**galE – UDP-glucose 4-epimerase, Pseudomonas putida**

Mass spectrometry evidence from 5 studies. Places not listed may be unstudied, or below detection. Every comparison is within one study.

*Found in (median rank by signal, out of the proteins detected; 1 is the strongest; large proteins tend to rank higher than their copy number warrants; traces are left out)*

cultured cells; #1400 of 2100 (3 studies, 1200 to 1500)

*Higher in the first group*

acetate vs glucose as carbon source, in Pseudomonas putida KT2440 wild-type strain cultures: quantified only in WT acetate (n=3)
CRISPRi PP_0813+PP_0814+PP_0815 vs control strain, in Pseudomonas putida KT2440 CRISPRi strains engineered for isoprenol production: 1.8× (n=3)

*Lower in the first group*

CRISPRi PP_0812+PP_2136 vs control strain, in Pseudomonas putida KT2440 CRISPRi strains engineered for isoprenol production: 2.8× (n=3)